Title: FKBP5, Peptidyl-prolyl cis-trans isomerase FKBP5 in Homo sapiens [Q13451] (entries 1 to 232 of 929)

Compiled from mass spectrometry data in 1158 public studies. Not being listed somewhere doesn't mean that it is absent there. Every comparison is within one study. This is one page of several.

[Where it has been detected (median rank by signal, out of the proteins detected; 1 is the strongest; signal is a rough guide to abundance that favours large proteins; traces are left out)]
  prostate tumor orthograft (Homo sapiens with Mus musculus): #4 of 3000 (1 study)
  pericytes (Homo sapiens with Human immunodeficiency virus 1 with Severe acute respiratory syndrome coronavirus 2): #64 of 6500 (1 study)
  pericytes (Homo sapiens with Severe acute respiratory syndrome coronavirus 2): #65 of 6500 (1 study)
  pericytes: #77 of 6500 (1 study)
  QH cells: #100 of 3500 (1 study)
  bone marrow mesenchymal stem cells: #160 of 7100 (1 study)
  OCI cells: #110 of 2900 (1 study)
  embryoid bodies: #230 of 7200 (1 study)
  mammary epithelial and breast cancer cell lines: #180 of 4300 (1 study)
  myotubes: #120 of 2100 (1 study)
  OCI-Ly1 cells: #250 of 7900 (1 study)
  hematopoietic stem cells: #160 of 3500 (1 study)
  peripheral blood leukocytes: #180 of 4100 (1 study)
  NALM-6 cells: #270 of 8100 (1 study)
  cultured breast cell line: #280 of 6900 (1 study)
  pleura: #260 of 5500 (1 study)
  mammary xenograft tumor (Homo sapiens with Mus musculus): #320 of 8100 (1 study)
  HepaRG cells: #170 of 2200 (3 studies, 170 to 300)
  tumor pericytes: #270 of 5600 (1 study)
  KMS-34 cells: #250 of 4700 (1 study)
  SGBS preadipocytes: #190 of 2600 (1 study)
  leukemic stem/progenitor cells: #340 of 7800 (1 study)
  myoblasts: #170 of 2000 (1 study)
  renal proximal tubular epithelial cells (Homo sapiens with BK polyomavirus): #340 of 7500 (1 study)
  urothelial cells (Homo sapiens with BK polyomavirus): #340 of 7500 (1 study)
  renal proximal tubular epithelial cells: #340 of 7500 (1 study)
  KARPAS-45 cells: #230 of 3400 (1 study)
  urothelial cells: #350 of 7500 (1 study)
  GSC456 glioblastoma stem cells: #340 of 7000 (1 study)
  RC-K8 cells: #370 of 7800 (1 study)
  JJN-3 cells: #400 of 8400 (1 study)
  NCI-H929 cells: #400 of 8500 (1 study)
  CD34+ hematopoietic stem/progenitor cells: #380 of 7000 (1 study)
  brown adipocytes: #260 of 3100 (1 study)
  mobilized peripheral blood CD34+ cells: #430 of 8300 (1 study)
  LOUCY cells: #290 of 3600 (1 study)
  MCF10A cells: #290 of 3400 (11 studies, middle half 200 to 470)
  AML blasts: #380 of 5800 (2 studies, 370 to 400)
  cholangiocytes: #440 of 7500 (1 study)
  ME-1 cells: #390 of 5800 (1 study)
  synovial membrane: #440 of 7000 (1 study)
  SUM159PT cells: #410 of 6000 (4 studies, 170 to 2500)
  SUP-T1 cells: #280 of 2700 (2 studies, 170 to 380)
  fibroblasts (Homo sapiens with human cytomegalovirus): #440 of 6600 (1 study)
  KBM-7 cells: #500 of 7500 (1 study)
  H460 cells: #470 of 6500 (1 study)
  thymus: #330 of 3100 (1 study)
  MOLT-4 cells: #460 of 5600 (2 studies, 420 to 490)
  hCMEC/D3 cells: #460 of 5500 (2 studies, 460 to 470)
  ALL-SIL cells: #360 of 3300 (1 study)
  epidermis of skin equivalent: #380 of 3700 (1 study)
  U1 cells (Homo sapiens with Human immunodeficiency virus 1): #510 of 6400 (1 study)
  KG-1 cells: #510 of 6000 (1 study)
  N/TERT keratinocytes: #450 of 4700 (1 study)
  LM2 cells: #580 of 7400 (1 study)
  T2 cells: #460 of 4700 (1 study)
  liver sinusoidal endothelial cells: #560 of 6800 (1 study)
  bone marrow leukemic blasts: #320 of 2200 (1 study)
  CD4+CCR6+ T cells: #490 of 5000 (1 study)
  Burkitt lymphoma tumor: #490 of 4900 (1 study)
  TEX cells: #580 of 6800 (1 study)
  RS4;11 cells: #540 of 5800 (1 study)
  kidney tubular epithelial cells: #690 of 9200 (1 study)
  SKM-1 cells: #560 of 6000 (1 study)
  CD34+ bone marrow cells: #460 of 4100 (1 study)
  aortic smooth muscle cells: #530 of 5300 (1 study)
  monocyte-derived mature dendritic cells (Homo sapiens with Human alphaherpesvirus 2): #460 of 3900 (1 study)
  lymphoma cell lines: #710 of 9100 (1 study)
  HFFF-TERT fibroblasts (Homo sapiens with Human betaherpesvirus 5): #630 of 7000 (2 studies, 440 to 810)
  monocyte-derived mature dendritic cells (Homo sapiens with Human alphaherpesvirus 1): #470 of 3900 (1 study)
  acute myeloid leukemia cells: #490 of 4300 (1 study)
  P12-ICHIKAWA cells: #440 of 3300 (1 study)
  SCC13 cells: #500 of 4400 (1 study)
  SU-DIPGXIII cells: #390 of 2600 (1 study)
  neuroblastoma cells: #480 of 3800 (1 study)
  RPMI-8226 cells: #610 of 6200 (2 studies, 440 to 770)
  peripheral blood leukemia cells: #590 of 5600 (3 studies, 580 to 700)
  RD cells (Homo sapiens with Enterovirus A71): #400 of 2600 (1 study)
  JeKo-1 cells: #580 of 5500 (1 study)
  osteosarcoma cells: #670 of 7100 (1 study)
  EGI-1 cells: #620 of 5800 (1 study)
  memory T cells: #600 of 5500 (1 study)
  U937 cells: #600 of 5400 (6 studies, 130 to 890)
  VCaP cells: #650 of 6300 (2 studies, 630 to 670)
  mature monocyte-derived dendritic cells (Homo sapiens with human herpesvirus 2): #520 of 3800 (1 study)
  naive T cells: #640 of 5400 (1 study)
  HBEC3-KT cells: #600 of 4600 (1 study)
  peripheral blood AML blasts: #650 of 5500 (1 study)
  peripheral blood mononuclear cells: #680 of 5900 (5 studies, 360 to 1200)
  HPDE cells: #450 of 2500 (1 study)
  SK-MEL-2 cells: #720 of 6600 (1 study)
  SeAx cells: #530 of 3500 (1 study)
  imBMEP-A cells: #530 of 3500 (1 study)
  KG-1a cells: #700 of 6000 (1 study)
  iPSC-derived myoblasts: #680 of 5700 (1 study)
  monocyte-derived mature dendritic cells: #570 of 3900 (1 study)
  PEER cells: #540 of 3400 (1 study)
  22Rv1 cells: #660 of 5100 (9 studies, middle half 450 to 890)
  HEL cells: #680 of 5500 (1 study)
  T-ALL cells: #640 of 4800 (2 studies, 520 to 760)
  SEM cells: #840 of 8100 (1 study)
  liver spheroids: #570 of 3700 (2 studies, 410 to 720)
  K562 cells: #730 of 5900 (23 studies, middle half 540 to 780)
  SET-2 cells: #740 of 5900 (1 study)
  astrocytes (Homo sapiens with Human immunodeficiency virus 1 with Severe acute respiratory syndrome coronavirus 2): #720 of 5600 (1 study)
  luminal progenitor cells: #740 of 5800 (1 study)
  SK-N-BE(2) cells: #790 of 6600 (2 studies, 720 to 850)
  BEAS-2B cells: #490 of 2500 (3 studies, 400 to 1300)
  HLE-B3 cells: #660 of 4600 (1 study)
  Flp-In T-REx 293 cells: #890 of 8300 (1 study)
  MCF7 and T47D cells: #840 of 7400 (1 study)
  monocytes: #530 of 2900 (4 studies, 320 to 900)
  metastatic pancreatic ductal adenocarcinoma tumor: #830 of 7000 (1 study)
  lung microvascular endothelial cells: #670 of 4600 (1 study)
  THP-1 macrophages (Homo sapiens with Vaccinia virus): #860 of 7200 (1 study)
  OKF6/TERT1 cells: #670 of 4100 (1 study)
  HEL92.1.7 cells: #790 of 5800 (1 study)
  SD-1 cells: #790 of 5700 (1 study)
  MOLT-16 cells: #610 of 3400 (1 study)
  EOL-1 cells: #810 of 5900 (1 study)
  SK-N-BE(2) cells (Homo sapiens with Human alphaherpesvirus 3): #790 of 5600 (1 study)
  GP2d cells: #860 of 6200 (1 study)
  HD-MB03 cells: #720 of 4300 (2 studies, 510 to 920)
  CHME3 cells: #680 of 3800 (1 study)
  CD4+ CAR-T cells: #790 of 5100 (1 study)
  HPB-ALL cells: #630 of 3200 (1 study)
  olfactory mucosa: #640 of 3300 (1 study)
  Kasumi-1 cells: #750 of 4500 (3 studies, 380 to 830)
  T47D cells: #740 of 4300 (8 studies, middle half 540 to 940)
  iPSC-derived neuronal cells: #990 of 7600 (1 study)
  monocyte-derived dendritic cells: #520 of 2100 (1 study)
  MUTZ-3 cells: #740 of 4200 (1 study)
  Ramos cells: #770 of 4500 (5 studies, 410 to 1400)
  astrocytes (Homo sapiens with Severe acute respiratory syndrome coronavirus 2): #860 of 5600 (1 study)
  granulosa cells: #730 of 4000 (4 studies, 690 to 1500)
  LUHMES cells: #800 of 4700 (2 studies, 630 to 960)
  CD8+ CAR-T cells: #930 of 6400 (1 study)
  testis: #730 of 3900 (2 studies, 640 to 820)
  induced regulatory T cells: #690 of 3500 (1 study)
  KM12L4a cells: #880 of 5600 (1 study)
  mesenchymal stem cells: #980 of 6900 (2 studies, 380 to 1600)
  type 1 skeletal muscle fibers: #510 of 1900 (1 study)
  KM12SM cells: #970 of 6700 (1 study)
  CD4+ T cells: #860 of 5200 (4 studies, 430 to 2200)
  alveolar type 2 epithelial cells: #610 of 2600 (1 study)
  midbrain organoids: #950 of 6300 (1 study)
  PLB-985 cells: #920 of 5900 (1 study)
  iPSC-derived retinal pigment epithelium: #1000 of 7600 (1 study)
  type 2 skeletal muscle fibers: #530 of 1900 (1 study)
  SW620 cells: #1000 of 6700 (4 studies, 810 to 2000)
  OV81.2 cells: #1100 of 7200 (1 study)
  Panc 10.05 cells: #930 of 5500 (1 study)
  pancreatic neuroendocrine neoplasm: #1100 of 7000 (1 study)
  Ishikawa cells: #1100 of 6800 (1 study)
  AML cells: #980 of 5800 (4 studies, 660 to 1600)
  OCI-AML5 cells: #990 of 5900 (1 study)
  293T cells (Homo sapiens with Severe acute respiratory syndrome coronavirus 2): #1100 of 7600 (1 study)
  KM12C cells: #1100 of 6800 (1 study)
  LS180 cells: #1400 of 11000 (1 study)
  MEL202 R625G-DEG cells: #1200 of 7900 (1 study)
  activated CD4+ T cells: #760 of 3400 (1 study)
  HL-60 cells: #880 of 4600 (6 studies, 390 to 1700)
  CD8+ T cells: #670 of 2600 (3 studies, 640 to 800)
  PeTa cells: #800 of 3700 (1 study)
  neural stem cells: #1200 of 8400 (2 studies, 780 to 1600)
  blood platelets: #800 of 3700 (2 studies, 680 to 920)
  HMy2.C1R cells: #1200 of 7700 (1 study)
  UT-7 cells: #1000 of 5900 (1 study)
  NB4 cells: #930 of 4900 (2 studies, 750 to 1100)
  CCRF-CEM cells: #800 of 3600 (1 study)
  endothelial cells: #880 of 4300 (1 study)
  conventional CD4+ T cells: #730 of 3000 (1 study)
  MV4-11 cells: #1100 of 6300 (6 studies, 710 to 3100)
  intermediate monocytes: #860 of 4100 (1 study)
  low-density neutrophils: #770 of 3200 (1 study)
  umbilical cord blood: #640 of 2200 (1 study)
  RKO cells: #1000 of 5200 (9 studies, middle half 930 to 1100)
  mesangial cells: #1100 of 6800 (1 study)
  ERα-CALUX cells: #960 of 4700 (1 study)
  pancreatic β-like cell spheroids: #680 of 2400 (1 study)
  bone marrow: #870 of 3800 (2 studies, 780 to 960)
  Flp-In 293 cells: #1200 of 7700 (1 study)
  DU145 cells: #1100 of 6200 (2 studies, 990 to 1200)
  SW480 and SW620 cells: #850 of 3700 (1 study)
  CD3+ T cells: #790 of 3100 (1 study)
  HGEK-16 gingival keratinocytes (Homo sapiens with Aggregatibacter aphrophilus with Aggregatibacter actinomycetemcomitans): #810 of 3300 (1 study)
  MOLM-13 cells: #990 of 4800 (4 studies, 580 to 2300)
  exocrine pancreas: #1100 of 5800 (2 studies, 440 to 1700)
  dermal lymphatic endothelial cells: #970 of 4600 (1 study)
  N/TERT-1 keratinocytes: #1200 of 6900 (1 study)
  HGEK-16 gingival keratinocytes: #790 of 3100 (1 study)
  Expi293F cells: #840 of 3400 (1 study)
  iPSC-derived astrocytes: #1200 of 6900 (2 studies, 700 to 1700)
  A2780 cells: #1100 of 6100 (4 studies, 710 to 1400)
  bone marrow plasma cells: #1000 of 4900 (2 studies, 520 to 1500)
  OCI-AML2 cells: #1100 of 5200 (2 studies, 950 to 1200)
  LP-1 cells: #1300 of 8100 (1 study)
  Huh7 cells (Homo sapiens with SARS coronavirus): #1200 of 6500 (1 study)
  AsPC-1 cells: #1100 of 5300 (2 studies)
  myospheres: #730 of 2500 (1 study)
  HGEK-16 gingival keratinocytes (Homo sapiens with Aggregatibacter aphrophilus): #850 of 3300 (1 study)
  sperm: #990 of 4500 (6 studies, 460 to 2000)
  adrenal gland: #1200 of 6300 (3 studies, 910 to 2000)
  coronary artery endothelial cells: #1000 of 4700 (3 studies, 960 to 1100)
  MCF7-TR cells: #830 of 3100 (1 study)
  liver microtissues: #540 of 1300 (1 study)
  T cells: #910 of 3700 (7 studies, 630 to 1300)
  HGEK-16 gingival keratinocytes (Homo sapiens with Aggregatibacter actinomycetemcomitans): #860 of 3300 (1 study)
  pancreatic stellate cells: #970 of 4200 (1 study)
  MEG-01 cells: #1300 of 7300 (2 studies, 1200 to 1300)
  A549 cells (Homo sapiens with Simian adenovirus Y25 with Severe acute respiratory syndrome coronavirus 2): #1200 of 6400 (1 study)
  stem cell-derived cerebral organoids: #1100 of 5600 (1 study)
  MIA PaCa-2 cells: #1200 of 6100 (8 studies, middle half 590 to 2000)
  nasal mucosa: #960 of 4000 (1 study)
  CuFi-5 cells: #920 of 3700 (1 study)
  OPM-2 cells: #1400 of 8100 (1 study)
  NB1 cells: #1400 of 8300 (2 studies, 510 to 2300)
  Huh7 cells (Homo sapiens with MERS coronavirus): #1300 of 6900 (1 study)
  foreskin fibroblasts: #1300 of 7200 (1 study)
  aortic endothelial cells: #1200 of 6100 (2 studies, 790 to 1600)
  AMO-1 cells: #970 of 3900 (2 studies, 620 to 1300)
  BT-20 cells: #1400 of 8100 (1 study)
  endothelial colony forming cells: #1400 of 8300 (1 study)
  1321N1 cells: #1600 of 11000 (1 study)
  choroid plexus organoids: #1200 of 6300 (1 study)
  iPSC-derived midbrain progenitor cells: #1300 of 6700 (1 study)
  iPSC-derived neural cells: #1400 of 8300 (1 study)
  Jurkat cells: #1200 of 5900 (18 studies, middle half 1000 to 1400)
  HCT116 cells: #1100 of 5100 (34 studies, middle half 780 to 1500)
  BT-549 cells: #1200 of 5900 (2 studies, 1100 to 1300)
  SaOS-2 cells: #1200 of 5400 (2 studies, 1000 to 1300)
  lymphoblastoid cells: #950 of 3600 (2 studies, 630 to 1300)